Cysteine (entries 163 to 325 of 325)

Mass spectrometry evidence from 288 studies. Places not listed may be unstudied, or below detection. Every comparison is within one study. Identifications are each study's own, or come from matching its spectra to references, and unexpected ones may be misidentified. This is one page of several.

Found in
- alveolar macrophages (Mus musculus); 1 study
- spleen B cells (Mus musculus); 1 study
- hypothalamus neurons (Mus musculus); 1 study
- tumor-associated myeloid cells (Mus musculus); 1 study
- eye organoids (Mus musculus); 1 study
- embryonic fibroblasts (Mus musculus); 1 study
- cultured kidney cells (Mus musculus); 1 study
- colon contents (Mus musculus); 1 study
- colon mucosa (Mus musculus); 1 study
- CAR-T cells (Mus musculus); 1 study
- CD8 CAR-T cells (Mus musculus); 1 study
- pancreas (Mus musculus); 1 study
- proximal small intestine contents (Mus musculus); 1 study
- mid small intestine contents (Mus musculus); 1 study
- distal small intestine contents (Mus musculus); 1 study
- hippocampus (Mus musculus); 1 study
- bronchoalveolar lavage fluid (Mus musculus); 1 study
- bone marrow-derived macrophages (Mus musculus with Escherichia coli); 1 study
- cerebrospinal fluid (Mus musculus); 1 study
- MPNST cell lines (Mus musculus); 1 study
- gastrocnemius muscle (Mus musculus); 1 study
- T cells (Mus musculus); 1 study
- caryopsis (Oryza sativa); 1 study
- grain (Oryza sativa); 1 study
- whole plant (Oryza sativa); 1 study
- flag leaf (Oryza sativa); 1 study
- rumen fluid (Ovis aries); 1 study
- leaf (Populus tremula x Populus tremuloides); 1 study
- hypothalamus (Rattus norvegicus); 1 study
- duodenum (Rattus norvegicus); 1 study
- ileum (Rattus norvegicus); 1 study
- brain (Rattus norvegicus); 1 study
- blood serum (Rattus norvegicus); 1 study
- H9c2 cells (Rattus norvegicus); 1 study
- esophageal epithelium (Rattus norvegicus); 1 study
- gastrocnemius muscle (Rattus norvegicus); 1 study
- kidney (Rattus norvegicus); 1 study
- lung (Rattus norvegicus); 1 study
- brown adipose tissue (Rattus norvegicus); 1 study
- white adipose tissue (Rattus norvegicus); 1 study
- small intestine (Rattus norvegicus); 1 study
- cerebral cortex (Rattus norvegicus); 1 study
- mesenchymal stem cells (Rattus norvegicus); 1 study
- cultured cells (Salmonella enterica); 1 study
- cultured cells (Salmonella enterica subsp. enterica serovar Typhimurium); 1 study
- ovary (Solanum lycopersicum); 1 study
- edible part (Solanum lycopersicum); 1 study
- fruit (Solanum lycopersicum); 1 study
- edible part (Spinacia oleracea); 1 study
- cultured cells (Streptococcus gordonii); 1 study
- cultured cells (Streptococcus mutans); 1 study
- feces (Sus scrofa); 1 study
- feces (Sus scrofa with Escherichia coli); 1 study
- cultured cells (Symbiodinium microadriaticum); 1 study
- root (Thesium chinense); 1 study
- haustorium (Thesium chinense); 1 study
- seed (Vigna unguiculata); 1 study
- wine (Vitis vinifera); 1 study
- tadpole (Xenopus tropicalis); 1 study
- whole tadpole (Xenopus tropicalis); 1 study
- feces (microbial community with Canis lupus familiaris); 1 study
- feces (microbial community with Homo sapiens); 1 study
- cultured cells (microbial community); 1 study

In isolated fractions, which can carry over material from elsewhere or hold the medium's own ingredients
- culture medium (Mus musculus); 2 studies
- cultured cells, culture medium (Acutalibacter muris); 1 study
- cultured cells, culture medium (Akkermansia muciniphila); 1 study
- cultured cells, culture medium (Bacteroides caecimuris); 1 study
- cultured cells, culture medium (Bifidobacterium animalis); 1 study
- cultured cells, culture medium (Blautia coccoides); 1 study
- cultured cells, culture medium (Clostridium innocuum); 1 study
- cultured cells, culture medium (Enterococcus faecalis); 1 study
- cultured cells, culture medium (Escherichia coli); 1 study
- cultured cells, culture medium (Flavonifractor plautii); 1 study
- cardiac fibroblasts, culture medium (Homo sapiens); 1 study
- BT-474 cells, culture medium (Homo sapiens); 1 study
- culture medium (Homo sapiens); 1 study
- lymphoblastoid cell lines, culture medium (Homo sapiens); 1 study
- cultured cells, culture medium (Limosilactobacillus reuteri); 1 study
- cultured cells, culture medium (Muribaculum intestinale); 1 study
- C2C12 myotubes, culture medium (Mus musculus); 1 study
- HEC-1-A cells, culture medium (Streptococcus pyogenes with Homo sapiens); 1 study
- reactor water, culture medium (microbial community); 1 study

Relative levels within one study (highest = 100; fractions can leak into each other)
- Canis lupus familiaris: duodenum 100, ileum 20, rectum 2, colon 2

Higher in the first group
- Tfam knockout vs wild type — FACS-sorted alveolar macrophages from bronchoalveolar lavage of adult mice — 1.8× (n=3)
- mdx vs wild type, both after scruff stress — blood plasma of adult male C57BL/10 wild-type and mdx mice — 4.6× (n=8)
- LPS + IFN-gamma (18 h) vs untreated, in wild-type cells — bone marrow-derived macrophages from mice — 3× (n=4)
- heat-killed E. coli (18 h) vs untreated, in RagA knockout — bone marrow-derived macrophages from tamoxifen-induced Cre RagA knockout mice — 2.1× (n=6)
- 20 µM rotenone vs untreated (24 h) — human BT-474 breast cancer cells — 1.9× (n=3)
- 40 µM rotenone vs untreated (24 h) — human BT-474 breast cancer cells — 1.5× (n=3)
- 5 µM Fasnall vs vehicle — human BT-474 breast cancer cells — 1.7× (n=3)
- metronidazole vs placebo, both on high-fat diet — cecal contents of 129S1/SvImJ mice — quantified only in 129J HFD metronidazole (n=4)
- vancomycin vs placebo, both on high-fat diet — cecal contents of 129S1/SvImJ mice — quantified only in 129J HFD vancomycin (n=4)
- amoxicillin vs vehicle — luminal contents of the cecum of C57BL/6 mice — 1.9× (n=6)
- amoxicillin vs vehicle — luminal contents of the colon of C57BL/6 mice — 1.9× (n=5)
- LPM virulence-inducing medium (20 h) vs LB rich medium — Salmonella Typhimurium ATCC 14028 cells grown in Luria-Bertani medium — 1.9× (n=3)
- LPM 20 h vs LPM 4 h — Salmonella Typhimurium ATCC 14028 cells grown in Luria-Bertani medium — 2.3× (n=3)
- ridA knockout vs wild type — Salmonella enterica serovar Typhimurium cells grown in M9 minimal medium — 2.2× (n=6)
- ridA Rid2 Rid7 triple knockout vs wild type — Salmonella enterica serovar Typhimurium cells grown in M9 minimal medium — 7× (n=6)
- ridA Rid2 Rid7 triple knockout vs wild type — Salmonella enterica cells grown in M9 minimal medium — 12× (n=6)
- VISA mutant 2 vs parent strain MM66 — cells of Staphylococcus aureus hVISA strain MM66 — quantified only in VISA2 (n=3)
- Clostridium innocuum culture vs uninoculated medium — culture supernatant of Clostridium innocuum grown anaerobically in modified BHI broth vs uninoculated modified BHI broth processed like culture supernatants — 11× (n=4)
- Bacteroides caecimuris culture vs uninoculated medium — culture supernatant of Bacteroides caecimuris grown anaerobically in modified BHI broth vs uninoculated modified BHI broth processed like culture supernatants — 6.9× (n=4)
- Limosilactobacillus reuteri culture vs uninoculated medium — culture supernatant of Lactobacillus reuteri grown anaerobically in modified BHI broth vs uninoculated modified BHI broth processed like culture supernatants — 3.2× (n=4)
- Enterococcus faecalis culture vs uninoculated medium — culture supernatant of Enterococcus faecalis grown anaerobically in modified BHI broth vs uninoculated modified BHI broth processed like culture supernatants — 24× (n=4); this study has 5 more such comparisons
- MOPS rich medium vs MOPS minimal medium, growth stages pooled — Escherichia coli BW25113 cells grown in MOPS rich medium vs Escherichia coli BW25113 cells grown in MOPS minimal medium with glucose — 49× (n=12)
- Pten knockout vs wild type — mouse embryonic fibroblasts — 3.1× (n=3)
- clindamycin with placebo (days 26-28) vs baseline — feces of healthy adult domestic shorthair cats — 2.7× (n=8)
- clindamycin with synbiotic (days 26-28) vs baseline — feces of healthy adult domestic shorthair cats — 2.5× (n=8)
- clindamycin with placebo (end of 21-day treatment) vs baseline — feces of healthy adult domestic shorthair research cats — 2.9× (n=4)
- clindamycin with synbiotic (end of 21-day treatment) vs baseline — feces of healthy adult domestic shorthair research cats — 3.4× (n=7)
- 1000 nM methotrexate (24 h) vs vehicle — human K562 cells — 1.5× (n=10)
- 4T1 breast cancer (14 days) vs sham, in wild type — liver of adult female BALB/c mice — 2.2× (n=5)
- 4T1 breast cancer (14 days) vs sham, in Nnmt knockout — liver of adult female BALB/c mice — 2× (n=5)
- CSF1-Fc vs saline, both fed — liver of adult male C57BL/6J mice — 2.4× (n=4)
- 24 h fasted vs fed, both saline-treated — liver of adult male C57BL/6J mice — 2.1× (n=4)
- radioresistant vs parental cells — human MDA-MB-231 breast cancer cells — 3.8× (n=5)
- TNFα + IL1β vs vehicle, 48 h, attached — human MDA-MB-453 breast cancer cells cultured with 13C11-tryptophan — 1.9× (n=3)
- MITOx30 (25 µM, 12 h) vs vehicle — human NCI/ADR-RES cancer cells — 1.6× (n=4)
- pollination vs no pollination at 2 days after anthesis, wild type — ovaries of Micro-Tom tomato plants — 1.6× (n=6)
- procera mutant vs wild type, 2 days after anthesis, no pollination — ovaries of Micro-Tom tomato plants — 1.9× (n=6)
- 42 days of cold storage vs 1 day — leukodepleted packed red blood cells from healthy adult donors in ACD-A/AS-3 additive solution, cold-stored — 8.4× (n=6)
- 7 days of cold storage vs 1 day — leukodepleted packed red blood cells from healthy adult donors in ACD-A/AS-3 additive solution, cold-stored — 4.3× (n=6)
- soaked 5 h vs control (unsoaked) seeds — seeds of cowpea (Vigna unguiculata) — 3.9× (n=3)
- 12 h vs 2 min after shift from high CO2 to ambient air, cytGLYK line — shoots of 2-week-old Arabidopsis thaliana Col plants grown under high CO2 — 2.1× (n=3)
- PLX4720 (8 µM, 24 h) vs DMSO — human SKMEL5 subclone SC10 melanoma cells (BRAF-mutated, PLX4720-insensitive) — 2.9× (n=5)
- cysteine-rich diet vs purified control diet — small intestine of adult mice — 5.1× (n=7)
- 10 Gy irradiation vs not irradiated, both saline-infused — spleen of mice — 1.8× (n=4)
- 11 Gy irradiation vs not irradiated, both saline-infused — spleen of mice — 1.7× (n=4)
- 7 Gy irradiation vs not irradiated, both iron-infused — spleen of mice — 2.6× (n=5)
- 9 Gy irradiation vs not irradiated, both iron-infused — spleen of mice — 1.8× (n=5); this study has 2 more such comparisons
- PLX4720 (8 µM, 24 h) vs DMSO — human WM88 melanoma cells (BRAF-mutated, PLX4720-sensitive) — 2.3× (n=5)

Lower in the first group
- type 1 diabetes (hyperglycemic) vs non-diabetic — blood plasma of non-obese diabetic (NOD) mice — 1.6× (n=30)
- long-chain triglyceride ketogenic diet vs control diet — plasma of mice bearing WM47 human melanoma xenografts — 1.6× (n=7)
- 16 h fast vs fed, SIRT1 overexpression — serum of 15-month-old male mice — 2× (n=7)
- LPS priming and ATP stimulation vs untreated — bone marrow-derived macrophages from mice, cultured with L929-conditioned medium — 14× (n=4)
- JX06 vs no JX06, both LPS-primed and ATP-stimulated — bone marrow-derived macrophages from mice, cultured with L929-conditioned medium — 15× (n=4)
- bleomycin (4 weeks) vs saline — bronchoalveolar lavage fluid of adult male C57BL/6 mice — 2× (n=6)
- 20 mM dimethylmalonate vs untreated — human BT-474 breast cancer cells — 3.9× (n=3)
- cultivar Kasalath (indica) vs cultivar Nipponbare (japonica) — mature seeds (caryopses) of rice — 1.6× (n=4)
- 24 h after C. difficile challenge vs before challenge — cecal content of cefoperazone-treated adult C57BL/6 mice — 1.7× (n=7)
- 30 h after C. difficile challenge vs before challenge — cecal content of cefoperazone-treated adult C57BL/6 mice — 5.8× (n=7)
- 5% D-tagatose vs no D-tagatose, both with 0.2% glucose — Streptococcus gordonii DL1 cells grown in chemically defined medium with 0.2% glucose — 10× (n=4)
- ccpA mutant vs wild type, 3 h — Staphylococcus aureus UAMS-1 cells grown in TSB with 14 mM glucose — 2.8× (n=3)
- 6 h after SAM withdrawal vs 0 h — SAM1 SAM2 double-knockout Saccharomyces cerevisiae cells (CEN.PK) — 2.6× (n=3)
- medium after 48 h of activated T cell culture vs blank medium at 48 h — culture medium conditioned by activated mouse OT-I CD8+ T cells vs cell culture medium without cells, incubated for 48 h — 2.6× (n=3)
- week 4 vs week 1 after diagnosis — stool of people with primary Clostridioides difficile infection — 1.6× (n=36)
- cystine deprivation vs complete medium — human HT1080 fibrosarcoma cells — 19× (n=3)
- 10 mM fructose (24 h) vs control — mouse intestinal organoids cultured in IntestiCult medium — 2× (n=3)
- surviving Bov 3-inoculated vs control caterpillars — whole third instar Duponchelia fovealis caterpillars — quantified only in control (n=5)
- streptozotocin-induced diabetes vs non-diabetic, both on normal control diet — liver of adult male C57BL/6J mice fasted 16 h and then fed a liquid diet — 1.8× (n=8)
- homocysteine medium (24 h) vs methionine medium — human MDA-MB-468 breast cancer cells — 1.5× (n=4)
- homocysteine medium (48 h) vs methionine medium — human MDA-MB-468 breast cancer cells — 3.3× (n=4)
- once-weekly prednisone vs vehicle — quadriceps muscle of 6-month-old male DBA/2J-mdx mice — 6.7× (n=3)
- streptozotocin-induced hyperglycemia vs vehicle control — retinas of postnatal day 10 C57BL/6J mice — 2.8× (n=6)
- germinated 24 h (30 °C, 6 h light, 110% water) vs soaked 5 h — seeds of cowpea (Vigna unguiculata) — 1.9× (n=3)
- 35 °C vs 25 °C germination, both dark and 80% water — seeds of cowpea (Vigna unguiculata) — 2.2× (n=3)
- 35 °C vs 25 °C germination, both 12 h light and 140% water — seeds of cowpea (Vigna unguiculata) — 2.5× (n=3)
- grass-fed (pasture-finished) vs grain-fed — longissimus dorsi muscle (ribeye) of Black Angus cattle — 2.9× (n=8)
- last week before death vs more than 12 weeks before death — urine of patients with lung cancer — 3.2× (n=25)
- cows with metritis vs matched cows without metritis, on the day of metritis diagnosis — uterine fluid of Holstein dairy cows — 4.8× (n=52)
- fasting for 4 hours vs fed ad libitum — whole Caenorhabditis elegans worms — 1.7× (n=3)

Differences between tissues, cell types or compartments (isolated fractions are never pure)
- colon vs ileum — intestinal contents of healthy adult dogs — 4× lower (n=6)
- ileum vs duodenum — intestinal contents of healthy adult dogs — 5.5× lower (n=6)